**PP_3623 (Cytochrome c family protein), Pseudomonas putida [Q88GU4]**

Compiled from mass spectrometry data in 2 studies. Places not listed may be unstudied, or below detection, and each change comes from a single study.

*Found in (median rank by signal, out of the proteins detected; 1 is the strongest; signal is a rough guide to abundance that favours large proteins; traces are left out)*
* cultured cells: no. 1400 of 2000 (2 studies, 1300 to 1500)

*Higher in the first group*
* fleQ deletion vs parent strain [engineered Pseudomonas putida KT2440 strain 2162 cells]: 3.7-fold (n=4)
* gacA deletion vs parent strain [engineered Pseudomonas putida KT2440 strain 2162 cells]: 2.6-fold (n=4)
* 24 h vs 8 h in deepwell plates [Pseudomonas putida KT2440 engineered strain 2595]: 3.5-fold (n=3)
* 48 h vs 8 h in deepwell plates [Pseudomonas putida KT2440 engineered strain 2595]: 5.5-fold (n=3)
* 24 h vs 8 h in tubes [Pseudomonas putida KT2440 engineered strain 2595]: 3.1-fold (n=3)
* 48 h vs 8 h in tubes [Pseudomonas putida KT2440 engineered strain 2595]: 3.2-fold (n=3)